== Probable G-protein coupled receptor Mth-like 3 (mthl3), Drosophila melanogaster [Q9V818] ==

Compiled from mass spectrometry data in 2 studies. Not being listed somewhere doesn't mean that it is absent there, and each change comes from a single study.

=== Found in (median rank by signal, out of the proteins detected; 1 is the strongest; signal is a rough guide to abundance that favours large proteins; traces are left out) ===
• prepupa — #2300 of 6900 (1 study)
• larva — #2200 of 5000 (1 study)

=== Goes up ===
• POLγ exonuclease-deficient mtDNA mutator vs tamas wild-type control — fat body of third instar Drosophila melanogaster larvae — 2.4-fold (n=4)
• POLγ exonuclease-deficient mtDNA mutator vs tamas wild-type control — whole third instar Drosophila melanogaster larvae — 6.1-fold (n=4)